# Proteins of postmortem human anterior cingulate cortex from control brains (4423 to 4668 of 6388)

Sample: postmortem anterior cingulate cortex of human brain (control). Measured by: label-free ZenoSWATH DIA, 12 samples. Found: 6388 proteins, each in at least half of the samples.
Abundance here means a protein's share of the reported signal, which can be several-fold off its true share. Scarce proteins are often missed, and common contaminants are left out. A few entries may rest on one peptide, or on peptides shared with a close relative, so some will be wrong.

- UQCR11, Cytochrome b-c1 complex subunit 10 | 13 ppm
- KANK2, KN motif and ankyrin repeat domain-containing protein 2 | 13 ppm
- NUP214, Nuclear pore complex protein Nup214 | 13 ppm
- NT5C1A, Cytosolic 5'-nucleotidase 1A | 13 ppm
- NAA50, N-alpha-acetyltransferase 50 | 13 ppm
- PDS5B, Sister chromatid cohesion protein PDS5 homolog B | 13 ppm
- HLA-DRA, HLA class II histocompatibility antigen, DR alpha chain | 13 ppm
- ATP2C1, Calcium-transporting ATPase type 2C member 1 | 13 ppm
- LCLAT1, Lysocardiolipin acyltransferase 1 | 13 ppm
- ARVCF, Splicing regulator ARVCF | 13 ppm
- NAA25, N-alpha-acetyltransferase 25, NatB auxiliary subunit | 13 ppm
- TNXB, Tenascin-X | 13 ppm
- IFIT5, Interferon-induced protein with tetratricopeptide repeats 5 | 13 ppm
- RMC1, Regulator of MON1-CCZ1 complex | 13 ppm
- DKC1, H/ACA ribonucleoprotein complex subunit DKC1 | 13 ppm
- MTPN, Myotrophin | 13 ppm
- MARK3, MAP/microtubule affinity-regulating kinase 3 | 13 ppm
- PDCL3, Phosducin-like protein 3 | 13 ppm
- TFCP2, Alpha-globin transcription factor CP2 | 13 ppm
- KCNIP4, Kv channel-interacting protein 4 | 13 ppm
- ITGAM, Integrin alpha-M | 13 ppm
- USP19, Ubiquitin carboxyl-terminal hydrolase 19 | 13 ppm
- PHKG1, Phosphorylase b kinase gamma catalytic chain, skeletal muscle/heart isoform | 13 ppm
- CAST, Calpastatin | 13 ppm
- C4B, Complement C4-B | 13 ppm, found in 11 of 12
- YIF1B, Protein YIF1B | 13 ppm
- BCAS1, Breast carcinoma-amplified sequence 1 | 13 ppm
- NUP98, Nuclear pore complex protein Nup98-Nup96 | 13 ppm
- CDH20, Cadherin-20 | 13 ppm
- TRHDE, Thyrotropin-releasing hormone-degrading ectoenzyme | 13 ppm
- CREG1, Protein CREG1 | 13 ppm
- HDDC3, Guanosine-3',5'-bis(diphosphate) 3'-pyrophosphohydrolase MESH1 | 13 ppm
- PLS1, Plastin-1 | 13 ppm
- MARCHF5, E3 ubiquitin-protein ligase MARCHF5 | 13 ppm
- TTC38, Tetratricopeptide repeat protein 38 | 13 ppm
- XKR4, XK-related protein 4 | 13 ppm
- ABL2, Tyrosine-protein kinase ABL2 | 13 ppm
- DCPS, m7GpppX diphosphatase | 13 ppm
- FAM114A1, Protein NOXP20 | 13 ppm
- MANBAL, Protein MANBAL | 13 ppm, found in 8 of 12
- ANAPC7, Anaphase-promoting complex subunit 7 | 13 ppm
- KCNJ10, ATP-sensitive inward rectifier potassium channel 10 | 13 ppm
- TLCD4, TLC domain-containing protein 4 | 13 ppm
- C18orf32, UPF0729 protein C18orf32 | 13 ppm, found in 11 of 12
- ITPR2, Inositol 1,4,5-trisphosphate-gated calcium channel ITPR2 | 13 ppm
- PCDH19, Protocadherin-19 | 13 ppm
- PDCD4, Programmed cell death protein 4 | 13 ppm
- PPIG, Peptidyl-prolyl cis-trans isomerase G | 13 ppm
- PPP1R16B, Protein phosphatase 1 regulatory inhibitor subunit 16B | 13 ppm
- BACE1, Beta-secretase 1 | 13 ppm
- EHBP1, EH domain-binding protein 1 | 13 ppm
- MINDY3, Ubiquitin carboxyl-terminal hydrolase MINDY-3 | 13 ppm, found in 11 of 12
- R3HDM2, R3H domain-containing protein 2 | 13 ppm, found in 10 of 12
- UCKL1, Uridine-cytidine kinase-like 1 | 13 ppm
- ICA1L, Islet cell autoantigen 1-like protein | 13 ppm
- LUM, Lumican | 13 ppm, found in 11 of 12
- PNMA8B, Paraneoplastic antigen-like protein 8B | 13 ppm
- BST2, Bone marrow stromal antigen 2 | 13 ppm
- LBR, Delta(14)-sterol reductase LBR | 13 ppm
- C7, Complement component C7 | 13 ppm
- KSR1, Kinase suppressor of Ras 1 | 13 ppm
- CNIH2, Protein cornichon homolog 2 | 13 ppm
- BAG2, BAG family molecular chaperone regulator 2 | 13 ppm
- MRPL38, Large ribosomal subunit protein mL38 | 13 ppm
- TMEM126B, Complex I assembly factor TMEM126B, mitochondrial | 13 ppm
- ZC3H7B, Zinc finger CCCH domain-containing protein 7B | 13 ppm
- TOR1A, Torsin-1A | 13 ppm
- TSPAN33, Tetraspanin-33 | 13 ppm, found in 11 of 12
- HDAC5, Histone deacetylase 5 | 13 ppm
- SF3A2, Splicing factor 3A subunit 2 | 12 ppm
- CYP27A1, Sterol 26-hydroxylase, mitochondrial | 12 ppm
- LMOD1, Leiomodin-1 | 12 ppm, found in 10 of 12
- SLC38A3, Sodium-coupled neutral amino acid transporter 3 | 12 ppm, found in 8 of 12
- CA11, Carbonic anhydrase-related protein 11 | 12 ppm
- RAPGEF1, Rap guanine nucleotide exchange factor 1 | 12 ppm
- INPP5F, Phosphatidylinositide phosphatase SAC2 | 12 ppm
- JUND, Transcription factor JunD | 12 ppm, found in 7 of 12
- TMEM147, BOS complex subunit TMEM147 | 12 ppm
- SPATS2L, SPATS2-like protein | 12 ppm
- CNOT2, CCR4-NOT transcription complex subunit 2 | 12 ppm
- SLC38A2, Sodium-coupled neutral amino acid symporter 2 | 12 ppm, found in 9 of 12
- CRTC1, CREB-regulated transcription coactivator 1 | 12 ppm
- CLPTM1L, Lipid scramblase CLPTM1L | 12 ppm
- INPP4B, Inositol polyphosphate 4-phosphatase type II | 12 ppm
- CDK11B, Cyclin-dependent kinase 11B | 12 ppm
- ATPAF2, ATP synthase mitochondrial F1 complex assembly factor 2 | 12 ppm
- SNAP29, Synaptosomal-associated protein 29 | 12 ppm
- TTC19, Tetratricopeptide repeat protein 19, mitochondrial | 12 ppm
- PPP1R12C, Protein phosphatase 1 regulatory subunit 12C | 12 ppm
- DAPK3, Death-associated protein kinase 3 | 12 ppm, found in 11 of 12
- ANGEL2, Protein angel homolog 2 | 12 ppm
- MIOS, GATOR2 complex protein MIOS | 12 ppm
- INPP5J, Phosphatidylinositol 4,5-bisphosphate 5-phosphatase A | 12 ppm
- MON1B, Vacuolar fusion protein MON1 homolog B | 12 ppm
- LSG1, Large subunit GTPase 1 homolog | 12 ppm
- SAFB2, Scaffold attachment factor B2 | 12 ppm
- ERG28, Ergosterol biosynthetic protein 28 homolog | 12 ppm
- MAEA, E3 ubiquitin-protein transferase MAEA | 12 ppm
- ABCB9, ABC-type oligopeptide transporter ABCB9 | 12 ppm
- MTMR4, Phosphatidylinositol-3,5-bisphosphate 3-phosphatase MTMR4 | 12 ppm, found in 10 of 12
- TUBGCP4, Gamma-tubulin complex component 4 | 12 ppm
- RAB13, Ras-related protein Rab-13 | 12 ppm
- CLK2, Dual specificity protein kinase CLK2 | 12 ppm
- CDH6, Cadherin-6 | 12 ppm
- MRPL48, Large ribosomal subunit protein mL48 | 12 ppm
- NAA30, N-alpha-acetyltransferase 30 | 12 ppm
- SLC4A8, Electroneutral sodium bicarbonate exchanger 1 | 12 ppm
- MRPL3, Large ribosomal subunit protein uL3m | 12 ppm
- GAREM1, GRB2-associated and regulator of MAPK protein 1 | 12 ppm
- ADGRL2, Adhesion G protein-coupled receptor L2 | 12 ppm
- CES1, Liver carboxylesterase 1 | 12 ppm
- OPRK1, Kappa-type opioid receptor | 12 ppm, found in 11 of 12
- ITGA1, Integrin alpha-1 | 12 ppm
- ABCA8, ABC-type organic anion transporter ABCA8 | 12 ppm
- FITM2, Acyl-coenzyme A diphosphatase FITM2 | 12 ppm
- SIM2, Single-minded homolog 2 | 12 ppm
- DPP9, Dipeptidyl peptidase 9 | 12 ppm
- SGPP1, Sphingosine-1-phosphate phosphatase 1 | 12 ppm
- CLN8, Protein CLN8 | 12 ppm, found in 10 of 12
- CYP1B1, Cytochrome P450 1B1 | 12 ppm, found in 8 of 12
- UBE4B, Ubiquitin conjugation factor E4 B | 12 ppm
- MFN1, Mitofusin-1 | 12 ppm
- TMOD3, Tropomodulin-3 | 12 ppm
- PIK3CB, Phosphatidylinositol 4,5-bisphosphate 3-kinase catalytic subunit beta isoform | 12 ppm
- MTMR3, Phosphatidylinositol-3,5-bisphosphate 3-phosphatase MTMR3 | 12 ppm
- PIP5K1A, Phosphatidylinositol 4-phosphate 5-kinase type-1 alpha | 12 ppm
- RIGI, Antiviral innate immune response receptor RIG-I | 12 ppm
- DIP2A, Disco-interacting protein 2 homolog A | 12 ppm
- TAOK3, Serine/threonine-protein kinase TAO3 | 12 ppm
- DHTKD1, 2-oxoadipate dehydrogenase complex component E1 | 12 ppm
- RBP7, Retinoid-binding protein 7 | 12 ppm, found in 11 of 12
- PGAP4, GPI-N-acetylgalactosamine transferase PGAP4 | 12 ppm
- STAT6, Signal transducer and activator of transcription 6 | 12 ppm
- IRF2BPL, Probable E3 ubiquitin-protein ligase IRF2BPL | 12 ppm
- QPCTL, Glutaminyl-peptide cyclotransferase-like protein | 12 ppm
- ITIH1, Inter-alpha-trypsin inhibitor heavy chain H1 | 12 ppm
- SLC38A1, Sodium-coupled neutral amino acid symporter 1 | 12 ppm
- AMZ2, Archaemetzincin-2 | 12 ppm
- FGD4, FYVE, RhoGEF and PH domain-containing protein 4 | 12 ppm
- GPSM2, G-protein-signaling modulator 2 | 12 ppm, found in 11 of 12
- TOR1AIP2, Torsin-1A-interacting protein 2 | 12 ppm
- TMEM63C, Osmosensitive cation channel TMEM63C | 12 ppm
- ARMCX2, Armadillo repeat-containing X-linked protein 2 | 12 ppm
- ARMH3, Armadillo-like helical domain-containing protein 3 | 12 ppm
- TMCC2, Transmembrane and coiled-coil domains protein 2 | 12 ppm
- HNRNPAB, Heterogeneous nuclear ribonucleoprotein A/B | 12 ppm
- HTR2A, 5-hydroxytryptamine receptor 2A | 12 ppm
- PSMD9, 26S proteasome non-ATPase regulatory subunit 9 | 12 ppm
- PIGU, GPI-anchor transamidase component PIGU | 12 ppm
- CPSF3, Cleavage and polyadenylation specificity factor subunit 3 | 12 ppm
- RSL1D1, Ribosomal L1 domain-containing protein 1 | 12 ppm
- HSPB8, Heat shock protein beta-8 | 12 ppm
- FAM91A1, Protein FAM91A1 | 12 ppm
- LRFN3, Leucine-rich repeat and fibronectin type-III domain-containing protein 3 | 12 ppm
- PAXX, Protein PAXX | 12 ppm
- DOCK7, Dedicator of cytokinesis protein 7 | 12 ppm
- MB21D2, Nucleotidyltransferase MB21D2 | 12 ppm
- TMEM186, Transmembrane protein 186 | 12 ppm
- MTR, Methionine synthase | 12 ppm
- MAP3K10, Mitogen-activated protein kinase kinase kinase 10 | 12 ppm
- IGHV3-30/IGHV3-30-5, Immunoglobulin heavy variable 3-30 | 12 ppm
- FGFR1OP2, FGFR1 oncogene partner 2 | 12 ppm
- FBLL1, RNA 2'-O-methyltransferase FBLL1 | 12 ppm
- CYGB, Cytoglobin | 12 ppm
- PSMG1, Proteasome assembly chaperone 1 | 12 ppm
- APOH, Beta-2-glycoprotein 1 | 12 ppm
- PHYH, Phytanoyl-CoA dioxygenase, peroxisomal | 12 ppm, found in 11 of 12
- VPS28, Vacuolar protein sorting-associated protein 28 homolog | 12 ppm
- PRPF4, U4/U6 small nuclear ribonucleoprotein Prp4 | 12 ppm
- GABRA4, Gamma-aminobutyric acid receptor subunit alpha-4 | 12 ppm
- ADGRB1, Adhesion G protein-coupled receptor B1 | 12 ppm
- EFL1, Elongation factor-like GTPase 1 | 12 ppm
- HCLS1, Hematopoietic lineage cell-specific protein | 12 ppm
- COBL, Protein cordon-bleu | 12 ppm
- TAX1BP3, Tax1-binding protein 3 | 12 ppm
- ABCB10, ATP-binding cassette sub-family B member 10, mitochondrial | 12 ppm
- TMED5, Transmembrane emp24 domain-containing protein 5 | 12 ppm
- HIKESHI, Protein Hikeshi | 12 ppm
- WDR11, WD repeat-containing protein 11 | 12 ppm
- STX18, Syntaxin-18 | 12 ppm
- COG4, Conserved oligomeric Golgi complex subunit 4 | 12 ppm
- STXBP2, Syntaxin-binding protein 2 | 12 ppm
- SORCS3, VPS10 domain-containing receptor SorCS3 | 12 ppm
- ACOX3, Peroxisomal acyl-coenzyme A oxidase 3 | 12 ppm
- ITPR3, Inositol 1,4,5-trisphosphate-gated calcium channel ITPR3 | 12 ppm, found in 9 of 12
- HLCS, Biotin--protein ligase | 12 ppm
- SEMA4B, Semaphorin-4B | 12 ppm
- IGHV1-46, Immunoglobulin heavy variable 1-46 | 12 ppm
- ZC2HC1A, Zinc finger C2HC domain-containing protein 1A | 12 ppm
- ODR4, Protein odr-4 homolog | 12 ppm
- MRPL21, Large ribosomal subunit protein bL21m | 12 ppm
- GAS2L1, GAS2-like protein 1 | 12 ppm
- TYRO3, Tyrosine-protein kinase receptor TYRO3 | 12 ppm
- BLOC1S1, Biogenesis of lysosome-related organelles complex 1 subunit 1 | 12 ppm
- CAPN7, Calpain-7 | 12 ppm
- TRIM47, E3 ubiquitin-protein ligase TRIM47 | 12 ppm
- CORO6, Coronin-6 | 12 ppm
- LMCD1, LIM and cysteine-rich domains protein 1 | 12 ppm
- TBL2, Transducin beta-like protein 2 | 12 ppm
- MOCS1, Molybdenum cofactor biosynthesis protein 1 | 12 ppm
- IGF2R, Cation-independent mannose-6-phosphate receptor | 12 ppm
- MAN2A2, Alpha-mannosidase 2x | 12 ppm
- PLCB3, 1-phosphatidylinositol 4,5-bisphosphate phosphodiesterase beta-3 | 12 ppm
- RPRD1A, Regulation of nuclear pre-mRNA domain-containing protein 1A | 11 ppm
- ADGRA1, Adhesion G protein-coupled receptor A1 | 11 ppm, found in 11 of 12
- CD109, CD109 antigen | 11 ppm
- GIT2, ARF GTPase-activating protein GIT2 | 11 ppm
- MICAL1, [F-actin]-monooxygenase MICAL1 | 11 ppm
- CASP3, Caspase-3 | 11 ppm
- TRUB1, Pseudouridylate synthase TRUB1 | 11 ppm
- XPO4, Exportin-4 | 11 ppm
- CAMK1G, Calcium/calmodulin-dependent protein kinase type 1G | 11 ppm
- ZPR1, Zinc finger protein ZPR1 | 11 ppm
- C2orf69, Mitochondrial protein C2orf69 | 11 ppm
- MNDA, Myeloid cell nuclear differentiation antigen | 11 ppm
- SPRYD3, SPRY domain-containing protein 3 | 11 ppm
- IGF1R, Insulin-like growth factor 1 receptor | 11 ppm
- MAPK11, Mitogen-activated protein kinase 11 | 11 ppm
- NUP107, Nuclear pore complex protein Nup107 | 11 ppm
- ADPGK, ADP-dependent glucokinase | 11 ppm
- CNOT9, CCR4-NOT transcription complex subunit 9 | 11 ppm
- POGLUT1, Protein O-glucosyltransferase 1 | 11 ppm
- ADCY8, Adenylate cyclase type 8 | 11 ppm
- TBC1D7, TBC1 domain family member 7 | 11 ppm
- POLR2B, DNA-directed RNA polymerase II subunit RPB2 | 11 ppm
- KCNA4, Potassium voltage-gated channel subfamily A member 4 | 11 ppm
- HSPA14, Heat shock 70 kDa protein 14 | 11 ppm
- KCNC3, Voltage-gated potassium channel KCNC3 | 11 ppm
- GRAMD4, GRAM domain-containing protein 4 | 11 ppm
- G3BP1, Ras GTPase-activating protein-binding protein 1 | 11 ppm
- EMC10, ER membrane protein complex subunit 10 | 11 ppm
- CELSR2, Cadherin EGF LAG seven-pass G-type receptor 2 | 11 ppm
- MRPL9, Large ribosomal subunit protein bL9m | 11 ppm
- SDF2, Stromal cell-derived factor 2 | 11 ppm
- DHRS7B, Dehydrogenase/reductase SDR family member 7B | 11 ppm
- IGHV3-49, Immunoglobulin heavy variable 3-49 | 11 ppm
- MSTO1, Protein misato homolog 1 | 11 ppm
- TMCC1, Transmembrane and coiled-coil domains protein 1 | 11 ppm
- FKBP15, FK506-binding protein 15 | 11 ppm
- HCN1, Potassium/sodium hyperpolarization-activated cyclic nucleotide-gated channel 1 | 11 ppm
- SHISA9, Protein shisa-9 | 11 ppm, found in 11 of 12
- GSDMD, Gasdermin-D | 11 ppm, found in 11 of 12
- EIF4E2, Eukaryotic translation initiation factor 4E type 2 | 11 ppm
- DPCD, Protein DPCD | 11 ppm
- IFI16, Gamma-interferon-inducible protein 16 | 11 ppm
- TUB, Tubby protein homolog | 11 ppm